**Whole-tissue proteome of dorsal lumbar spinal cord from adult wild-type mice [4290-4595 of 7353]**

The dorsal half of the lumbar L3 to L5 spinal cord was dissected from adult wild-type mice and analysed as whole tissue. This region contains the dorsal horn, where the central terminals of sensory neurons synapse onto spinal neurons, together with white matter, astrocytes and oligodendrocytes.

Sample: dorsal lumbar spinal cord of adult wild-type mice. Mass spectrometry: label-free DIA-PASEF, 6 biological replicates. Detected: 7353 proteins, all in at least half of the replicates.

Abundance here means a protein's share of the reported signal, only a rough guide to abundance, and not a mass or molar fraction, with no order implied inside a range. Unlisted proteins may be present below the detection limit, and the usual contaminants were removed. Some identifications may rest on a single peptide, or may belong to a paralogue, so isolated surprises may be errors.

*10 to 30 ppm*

| Gene | Accession |
| --- | --- |
| A2m | Q6GQT1 |
| Aass | Q99K67 |
| Aatk | Q80YE4 |
| Abca3 | Q8R420 |
| Abcf3 | Q8K268 |
| Abhd17a | Q99JW1 |
| Actl6b | Q99MR0 |
| Acvr1 | P37172 |
| Adgrg1 | Q8K209 |
| Ago1/Ago2 | Q8CJG1 |
| Aig1 | Q9D8B1 |
| Alox5ap | P30355 |
| Ankrd13d | Q6PD24 |
| Apoh | Q01339 |
| Arl15 | Q8BGR6 |
| Arl5a | Q80ZU0 |
| Arrb2 | Q91YI4 |
| Asic1 | Q6NXK8 |
| Atg12 | Q9CQY1 |
| Atp11b | Q6DFW5 |
| Bcar1 | Q61140 |
| Begain | Q68EF6 |
| Birc6 | O88738 |
| Bmpr2 | O35607 |
| Btbd11 | Btbd11 |
| Camsap2 | Q8C1B1 |
| Cavin2 | Q63918 |
| Ccar1 | Q8CH18 |
| Ccdc177 | Q3UHB8 |
| Cd151 | O35566 |
| Cdc23 | Q8BGZ4 |
| Cdh11 | P55288 |
| Cdk16/Cdk17 | Q04735 |
| Cdkn1b | P46414 |
| Chd4 | Q6PDQ2 |
| Cherp | Q8CGZ0 |
| Clcn7 | O70496 |
| Clip3 | B9EHT4 |
| Cog7 | Q3UM29 |
| Col18a1 | P39061 |
| Commd5 | Q8R395 |
| Cpeb3 | Q7TN99 |
| Cptp | Q8BS40 |
| Crocc | Q8CJ40 |
| Crocc2 | F6XLV1 |
| Crot | Q9DC50 |
| Csdc2 | Q91YQ3 |
| Csnk1g3 | Q8C4X2 |
| Cstf2 | Q8BIQ5 |
| Ctsz | Q9WUU7 |
| Custos | Q3UY34 |
| Cyld | Q80TQ2 |
| Cyp20a1 | Q8BKE6 |
| Cyp2d26 | Q8CIM7 |
| Dapk3 | O54784 |
| Dennd1a | Q8K382 |
| Dhdh | Q9DBB8 |
| Dhrs13 | Q5SS80 |
| Diaph1 | O08808 |
| Dlgap2 | Q8BJ42 |
| Dnajc2 | P54103 |
| Dnajc30 | P59041 |
| Dnajc9 | Q91WN1 |
| Dock3 | Q8CIQ7 |
| Edc4 | Q3UJB9 |
| Edf1 | Q9JMG1 |
| Elapor2 | Q3UZV7 |
| Elmod2 | Q8BGF6 |
| Elp4 | Q9ER73 |
| Emc6 | Q9CQW0 |
| Enpep | P16406 |
| Enpp2 | Q9R1E6 |
| Enpp5 | Q9EQG7 |
| Ephb3 | P54754 |
| Erap1 | Q9EQH2 |
| Erg28 | Q9ERY9 |
| Ergic3 | Q9CQE7 |
| F11r | O88792 |
| Fam20b | Q8VCS3 |
| Fastkd2 | Q922E6 |
| Fbxl15 | Q91W61 |
| Fbxl20 | Q9CZV8 |
| Fcsk | Q7TMC8 |
| Fez1 | Q8K0X8 |
| Fitm2 | P59266 |
| Fndc3a | Q8BX90 |
| Garnl3 | Q3V0G7 |
| Gas7 | Q60780 |
| Get1 | Q8K0D7 |
| Glrx2 | Q923X4 |
| Gopc | Q8BH60 |
| Gpc4 | P51655 |
| Grik2 | P39087 |
| Hax1 | O35387 |
| Hdac4 | Q6NZM9 |
| Hecw2 | Q6I6G8 |
| Hivep2 | Q3UHF7 |
| Ighm | P01872 |
| Igsf1 | Q7TQA1 |
| Igsf21 | Q7TNR6 |
| Impa2 | Q91UZ5 |
| Isg15 | Q64339 |
| Jmy | Q9QXM1 |
| Kalrn/Trio | A2CG49 |
| Kcnj11 | Q61743 |
| Kcnq2 | Q9Z351 |
| Kng1 | O08677 |
| Lancl3 | Q8CD19 |
| Lgals9 | O08573 |
| Lhfpl4 | Q5U4E0 |
| Lias | Q99M04 |
| Lingo1 | Q9D1T0 |
| Lipa | Q9Z0M5 |
| Lmbrd1 | Q8K0B2 |
| Lmtk2 | Q3TYD6 |
| Lrp1b | Q9JI18 |
| Lrrtm2 | Q8BGA3 |
| Luzp2 | Q8BGY3 |
| Malrd1 | A2AJX4 |
| Mapk8 | Q91Y86 |
| Mark3 | Q03141 |
| Mdk | P12025 |
| Med23 | Q80YQ2 |
| Mfsd2a | Q9DA75 |
| Mia3 | Q8BI84 |
| Mib1 | Q80SY4 |
| Mindy2 | Q6PDI6 |
| Mink1 | Q9JM52 |
| Mms19 | Q9D071 |
| Mospd2 | Q9CWP6 |
| Mrpl10 | Q3TBW2 |
| Mrpl30 | Q9D7N6 |
| Mrpl44 | Q9CY73 |
| Mrpl49 | Q9CQ40 |
| Mvb12a | Q78HU3 |
| Nap1l5 | Q9JJF0 |
| Napepld | Q8BH82 |
| Nck2 | O55033 |
| Nde1/Ndel1 | Q9CZA6 |
| Ndufaf7 | Q9CWG8 |
| Nelfcd | Q922L6 |
| Neo1 | P97798 |
| Nhp2 | Q9CRB2 |
| Noct | O35710 |
| Npl | Q9DCJ9 |
| Nrsn1 | P97799 |
| Nubp1 | Q9R060 |
| Nubp2 | Q9R061 |
| Nudt16 | Q6P3D0 |
| Nup160 | Q9Z0W3 |
| Nup210 | Q9QY81 |
| Olfm3 | P63056 |
| Optn | Q8K3K8 |
| Orai1 | Q8BWG9 |
| Osbpl11 | Q8CI95 |
| Pald1 | P70261 |
| Pctp | P53808 |
| Pdcl | Q9DBX2 |
| Pdlim2 | Q8R1G6 |
| Pds5b | Q4VA53 |
| Pggt1b | Q8BUY9 |
| Pgk2 | P09041 |
| Pgpep1 | Q9ESW8 |
| Phlda3 | Q9WV95 |
| Phyh | O35386 |
| Phyhd1 | Q9DB26 |
| Pianp | Q6P1B3 |
| Pigk | Q9CXY9 |
| Pigu | Q8K358 |
| Pkn2 | Q8BWW9 |
| Plekhd1 | B2RPU2 |
| Plppr4 | Q7TME0 |
| Plrg1 | Q922V4 |
| Plxdc2 | Q9DC11 |
| Pm20d1 | Q8C165 |
| Pofut1 | Q91ZW2 |
| Poldip3 | Q8BG81 |
| Polr2a | P08775 |
| Polr2e | Q80UW8 |
| Ppie | Q9QZH3 |
| Ppil2 | Q9D787 |
| Ppm1l | Q8BHN0 |
| Ppp2r2c | Q8BG02 |
| Ppp3cc | P48455 |
| Ppp6r2 | Q8R3Q2 |
| Pqbp1 | Q91VJ5 |
| Prkg1 | P0C605 |
| Prmt3 | Q922H1 |
| Prrc2a | Q7TSC1 |
| Psme4 | Q5SSW2 |
| Psmg1 | Q9JK23 |
| Ptdss1 | Q99LH2 |
| Ptprt | Q99M80 |
| Pxk | Q8BX57 |
| Rab27a | Q9ERI2 |
| Rab34 | Q64008 |
| Ralgapa1 | Q6GYP7 |
| Rbbp7 | Q60973 |
| Rbm12 | Q8R4X3 |
| Rbm22 | Q8BHS3 |
| Rbm25 | B2RY56 |
| Rela | Q04207 |
| Reps2 | Q80XA6 |
| Retreg2 | Q6NS82 |
| Rgs3 | Q9DC04 |
| Rhof | Q8BYP3 |
| Rims2 | Q9EQZ7 |
| Rnaseh2a | Q9CWY8 |
| Rnd2 | Q9QYM5 |
| Rnf11 | Q9QYK7 |
| Rpa2 | Q62193 |
| Rpa3 | Q9CQ71 |
| Rpe | Q8VEE0 |
| Rprd1a | Q8VDS4 |
| Rprd1b | Q9CSU0 |
| Saraf | Q8R3Q0 |
| Sash1 | P59808 |
| Scamp2 | Q9ERN0 |
| Sdc3 | Q64519 |
| Sdf4 | Q61112 |
| Sec23b | Q9D662 |
| Sec24a | Q3U2P1 |
| Sel1l | Q9Z2G6 |
| Sez6l | Q6P1D5 |
| Sgpp1 | Q9JI99 |
| Sh2b1 | Q91ZM2 |
| Sipa1l1 | Q8C0T5 |
| Slc1a1 | P51906 |
| Slc25a17 | O70579 |
| Slc25a42 | Q8R0Y8 |
| Slc35g2 | D3YVE8 |
| Slc39a7 | Q31125 |
| Slc41a1/Slc41a3 | Q8BJA2 |
| Slc43a2 | Q8CGA3 |
| Slc5a3 | Q9JKZ2 |
| Slc6a2 | O55192 |
| Slco3a1 | Q8R3L5 |
| Smpd1 | Q04519 |
| Smpd3 | Q9JJY3 |
| Smpdl3b | P58242 |
| Snrnp40 | Q6PE01 |
| Snx18 | Q91ZR2 |
| Snx32 | Q80ZJ7 |
| Spag1 | Q80ZX8 |
| Srr | Q9QZX7 |
| Srsf10 | Q9R0U0 |
| Ssu72 | Q9CY97 |
| Stambp | Q9CQ26 |
| Steap3 | Q8CI59 |
| Stim2 | P83093 |
| Stk11 | Q9WTK7 |
| Stk32c | Q8QZV4 |
| Stmn2 | P55821 |
| Strbp | Q91WM1 |
| Sugp2 | Q8CH09 |
| Supt6h | Q62383 |
| Synpo | Q8CC35 |
| Syt10/Syt3/Syt6/… | Q9R0N4 |
| Syt5 | Q9R0N5 |
| Tacr1 | P30548 |
| Taok2 | Q6ZQ29 |
| Tbc1d13 | Q8R3D1 |
| Tbck | Q8BM85 |
| Tcof1 | O08784 |
| Tenm4 | Q3UHK6 |
| Tk2 | Q9R088 |
| Tmcc1/Tmcc2 | Q69ZZ6 |
| Tmcc3 | Q8R310 |
| Tmed8 | Q3UHI4 |
| Tmem100 | Q9CQG9 |
| Tmem165 | P52875 |
| Tmem177 | Q8BPE4 |
| Tmem186 | Q9CR76 |
| Tmem41b | Q8K1A5 |
| Tmem94 | Q7TSH8 |
| Tpgs1 | Q99MS8 |
| Trabd | Q99JY4 |
| Trappc10 | Q3TLI0 |
| Trim36 | Q80WG7 |
| Trip12 | G5E870 |
| Trmt10c | Q3UFY8 |
| Tsc1 | Q9EP53 |
| Tspan6 | O70401 |
| Ttbk1 | Q6PCN3 |
| Tusc2 | Q9WVF8 |
| Ubap2 | Q91VX2 |
| Ube2g2 | P60605 |
| Ubp1 | Q811S7 |
| Ubtd2 | Q6PGH0 |
| Upf2 | A2AT37 |
| Usp11 | Q99K46 |
| Washc1 | Q8VDD8 |
| Wdr11 | Q8K1X1 |
| Wdr82 | Q8BFQ4 |
| Wdr91 | Q7TMQ7 |
| Wipi1 | Q8R3E3 |
| Wrnip1 | Q91XU0 |
| Xpo5 | Q924C1 |
| Xpot | Q9CRT8 |
| Xrn1 | P97789 |
| Yrdc | Q3U5F4 |
| Zc3h11a | Q6NZF1 |
| Zfyve27 | Q3TXX3 |
| Znf326 | O88291 |
| Znf512 | Q69Z99 |
| Zranb2 | Q9R020 |